Sus scrofa Macoilin (MACO1)

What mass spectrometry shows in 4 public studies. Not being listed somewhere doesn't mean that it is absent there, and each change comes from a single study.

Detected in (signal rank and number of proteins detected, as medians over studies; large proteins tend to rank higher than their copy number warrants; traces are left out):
- right ventricle | rank 2600 of 5000 (1 study)
- left atrium | rank 2700 of 5200 (1 study)
- granulosa cells | rank 2600 of 4300 (1 study)
- pancreas | rank 3800 of 6900 (1 study)
- pancreatic ductal organoids | rank 5100 of 8300 (1 study)